**Bacillus subtilis ABC transporter permease YtrF (ytrF)**

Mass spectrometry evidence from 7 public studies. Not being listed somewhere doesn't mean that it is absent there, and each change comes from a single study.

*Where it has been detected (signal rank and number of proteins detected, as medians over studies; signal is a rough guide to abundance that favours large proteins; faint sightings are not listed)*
- cultured cells: rank 900 of 1700 (6 studies, 580 to 1000)
- pellicle biofilm: rank 1300 of 2500 (1 study)

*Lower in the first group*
- 3% ethanol (60 min) vs untreated — Bacillus subtilis PY79 wild-type cells — 2.2× (n=3)
- 3% ethanol (60 min) vs untreated, in stressosome deletion strain — Bacillus subtilis PY79 cells with clean deletion of rsbRA-rsbS and all other stressosome components — 2.4× (n=3)
- 3% ethanol (60 min) vs untreated, in rsbRA/rsbS stop-codon strain — Bacillus subtilis PY79 cells with stop codons in rsbRA and rsbS and deletion of other stressosome components — 2.5× (n=3)
- 60 min at 54 °C vs before heat shock, ymcA deletion — Bacillus subtilis cultures grown in LB medium at 37 °C — 3.8× (n=3)